# vapal (Vesicle-associated membrane protein-associated protein A) in Danio rerio

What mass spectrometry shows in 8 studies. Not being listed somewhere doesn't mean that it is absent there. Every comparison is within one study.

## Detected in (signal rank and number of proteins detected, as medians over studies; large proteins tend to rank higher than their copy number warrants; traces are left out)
* sperm; #460 of 4700 (1 study)
* eye; #500 of 2700 (1 study)
* atrium; #740 of 5300 (1 study)
* ventricle; #880 of 5000 (1 study)
* liver; #1200 of 5200 (1 study)
* larval trunk; #1500 of 5700 (1 study)
* PAC2 cells; #2000 of 6400 (1 study)
* larva; #2100 of 6000 (1 study)
* endothelial cells; #1200 of 2000 (1 study)

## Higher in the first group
* day 28 (late stationary phase) vs day 4 (early exponential phase) [zebrafish PAC2 embryonic cell line cultured cells]: 1.7x (n=3)
* day 18 (early stationary phase) vs day 7 (mid-exponential phase) [zebrafish PAC2 embryonic cell line cultured cells]: 1.7x (n=3)